== thiL, Thiamine-monophosphate kinase in Escherichia coli ==

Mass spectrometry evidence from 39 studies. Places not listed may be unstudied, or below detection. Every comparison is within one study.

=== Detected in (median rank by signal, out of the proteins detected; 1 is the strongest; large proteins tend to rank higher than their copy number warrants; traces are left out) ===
• cultured cells — rank 1000 of 2000 (34 studies, middle half 880 to 1200)
• cultured cells (Escherichia coli with Escherichia phage hildybeyeler) — rank 1100 of 2400 (1 study)
• biofilm — rank 1100 of 2400 (1 study)
• cultured cells (Escherichia coli with Escherichia virus T7) — rank 1400 of 2700 (1 study)
• cultured cells (Escherichia coli with Piromyces finnis) — rank 1100 of 1600 (1 study)

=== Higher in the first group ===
• dnaKJ deletion vs wild type — Escherichia coli MG1655 cells grown in LB — 2x (n=2)
• dnaKJ and lon deletion vs wild type — Escherichia coli MG1655 cells grown in LB — 2.3x (n=2)
• early stationary phase vs exponential phase — Escherichia coli K-12 DH5α cells grown in M9LB medium — 1.4x (n=3)
• 5x rnpA49 amplification vs rnpA49 parent, both at 40 C — Escherichia coli K-12 MG1655 cultures — 1.5x (n=2)

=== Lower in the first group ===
• 90 min outgrowth vs stationary phase (0 min) — Escherichia coli K-12 cells growing in LB — 3.7x (n=2)